Zinc finger CW-type PWWP domain protein 1 (ZCWPW1) in Homo sapiens [Q9H0M4]

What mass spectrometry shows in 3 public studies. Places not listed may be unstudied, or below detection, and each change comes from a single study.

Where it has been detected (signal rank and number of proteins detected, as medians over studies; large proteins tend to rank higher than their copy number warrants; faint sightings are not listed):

- testis	rank 2500 of 5700 (1 study)

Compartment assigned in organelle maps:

- nucleus	NCI-H1975 cells

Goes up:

- human NCI-H1944 lung adenocarcinoma cells | IFN-γ (48 h) vs no IFN-γ, both with PTP4A1 siRNA | 1.4x (n=3)

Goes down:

- human induced pluripotent stem cells 201B7 vs human dermal fibroblasts HDF1388 in culture | iPSC 201B7 vs parental dermal fibroblasts | quantified only in Fibroblasts (n=3)